**CHLRE_19g750597v5, Calcium-dependent protein kinase, Chlamydomonas reinhardtii**

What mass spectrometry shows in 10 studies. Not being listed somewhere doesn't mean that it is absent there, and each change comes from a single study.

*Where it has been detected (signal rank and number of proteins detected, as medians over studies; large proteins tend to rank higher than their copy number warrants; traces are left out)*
• cultured cells	rank 2300 of 4400 (6 studies, 1400 to 3400)

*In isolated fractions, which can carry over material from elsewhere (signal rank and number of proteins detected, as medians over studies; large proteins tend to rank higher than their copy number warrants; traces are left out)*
• cultured cells, extracellular vesicles	rank 140 of 1400 (1 study)
• cultured cells, cilia	rank 170 of 820 (1 study)
• cilia	rank 260 of 1000 (2 studies, 220 to 300)